**Palmd (Palmdelphin) in Rattus norvegicus [Q4KM62]**

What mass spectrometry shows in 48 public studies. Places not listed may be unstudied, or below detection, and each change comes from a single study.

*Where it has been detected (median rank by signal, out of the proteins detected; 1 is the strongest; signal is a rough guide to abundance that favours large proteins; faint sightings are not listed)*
- atrial cardiomyocytes; #900 of 4400 (1 study)
- heart; #770 of 3100 (12 studies, middle half 550 to 1200)
- heart ventricle; #670 of 2100 (1 study)
- lateral septum; #1000 of 3800 (1 study)
- heart left ventricle; #1100 of 3300 (4 studies, 770 to 1200)
- left ventricle; #1300 of 5400 (1 study)
- right ventricle; #1100 of 3200 (2 studies, 690 to 1400)
- right atrium; #1800 of 5700 (1 study)
- left atrium; #1800 of 5600 (1 study)
- neurointermediate lobe of pituitary; #2200 of 7400 (2 studies, 2000 to 2300)
- cardiomyocytes; #1800 of 4000 (3 studies, 920 to 2400)
- hippocampus; #2400 of 5600 (5 studies, 1500 to 3500)
- submandibular gland; #2200 of 4700 (1 study)
- liver; #1900 of 3500 (10 studies, middle half 1700 to 2000)
- lung; #2400 of 5100 (3 studies, 1500 to 2500)
- brain; #3400 of 6100 (2 studies, 2000 to 4900)
- kidney; #3300 of 5400 (2 studies, 1800 to 4800)
- medial amygdala; #3000 of 4500 (1 study)
- frontal cortex; #4200 of 6700 (1 study)

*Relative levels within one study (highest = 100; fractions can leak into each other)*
- heart 100, liver 30, skeletal muscle 21, lung 16, down to kidney 5

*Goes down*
- bronchopulmonary dysplasia model with vehicle vs sham — lungs of neonatal rats — quantified only in Sham (n=6)
- Tbx18 transduction vs GFP transduction — neonatal rat ventricular myocytes in culture — 1.8× (n=5)

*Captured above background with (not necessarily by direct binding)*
- Cypher-BioID2 pull-down vs BioID2 alone — streptavidin pull-downs of biotinylated proteins from neonatal rat ventricular cardiomyocytes expressing BioID2 — 6.4× (n=3)

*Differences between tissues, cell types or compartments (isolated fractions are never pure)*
- left atrium vs left ventricle — heart tissue of rats — 1.7× lower (n=3)
- liver vs brain — Rattus norvegicus — 3.9× higher (n=8, technical repeats)
- lung vs kidney — Rattus norvegicus — 4.7× higher (n=4)
- skeletal muscle vs heart — Rattus norvegicus — 4× lower (n=8, technical repeats)